## Candida albicans Ubiquinone biosynthesis monooxygenase COQ6, mitochondrial (COQ6) [Q5AHZ4]

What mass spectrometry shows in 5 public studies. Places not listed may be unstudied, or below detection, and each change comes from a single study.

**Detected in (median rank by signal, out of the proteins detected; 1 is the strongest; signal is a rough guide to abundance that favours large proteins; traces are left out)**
• cultured cells [rank 1400 of 3600 (3 studies, 630 to 1400)]
• bone marrow-derived macrophages (Mus musculus with Candida albicans) [rank 3200 of 9300 (1 study)]

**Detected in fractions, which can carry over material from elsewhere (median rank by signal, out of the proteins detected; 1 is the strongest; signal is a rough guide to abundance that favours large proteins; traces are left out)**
• cultured cells, mitochondria [rank 280 of 2000 (1 study)]